== Phosphatidylcholine species in mouse NIH-3T3 fibroblasts treated with soraphen A for 48 hours versus vehicle ==

Mouse NIH-3T3 fibroblasts were treated for 48 hours with 100 nM soraphen A or with the DMSO vehicle. Soraphen A is a myxobacterial polyketide that inhibits acetyl-CoA carboxylase (ACC), which makes malonyl-CoA in the committed step of de novo fatty acid synthesis. A targeted panel of phosphatidylcholine (PC) species was measured by LC-MS/MS in extracts of the adherent cells.

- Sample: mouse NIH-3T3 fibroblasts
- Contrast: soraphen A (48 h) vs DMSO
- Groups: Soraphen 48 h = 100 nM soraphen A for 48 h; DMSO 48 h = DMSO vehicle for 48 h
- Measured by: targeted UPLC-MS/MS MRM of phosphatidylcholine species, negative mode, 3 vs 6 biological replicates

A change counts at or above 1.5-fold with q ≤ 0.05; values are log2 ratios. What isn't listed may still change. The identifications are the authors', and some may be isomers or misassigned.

Of 11 compounds compared, none was higher and 1 lower in “Soraphen 48 h” than in “DMSO 48 h”.

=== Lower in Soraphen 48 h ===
- PC 16:0_18:1	-1.3, 3/3 agree

PC 16:0_18:1 falls 2.5-fold. It is built from palmitate, the main product of fatty acid synthase, and oleate, made from stearate by SCD1, so it depends on de novo lipogenesis, the pathway that ACC inhibition is expected to limit. The panel covers only eleven PC species. The values are relative proportions within PC composition, not absolute amounts.